# guide RNA-binding protein of 21 kDa (C4B63_19g26) in Trypanosoma cruzi

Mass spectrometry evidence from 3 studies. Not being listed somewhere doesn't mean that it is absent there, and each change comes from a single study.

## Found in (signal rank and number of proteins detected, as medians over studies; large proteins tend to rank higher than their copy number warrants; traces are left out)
- trypomastigotes: #450 of 2300 (1 study)

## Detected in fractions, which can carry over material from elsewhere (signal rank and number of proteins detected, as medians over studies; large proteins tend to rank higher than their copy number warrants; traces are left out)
- cultured cells, soluble fraction: #450 of 2000 (1 study)

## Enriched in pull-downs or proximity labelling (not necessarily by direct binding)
- anti-eIF4E4 IP vs control IgG IP, nutritional stress [immunoprecipitates from Trypanosoma cruzi Dm28c epimastigote lysates]: 3.3x (n=2)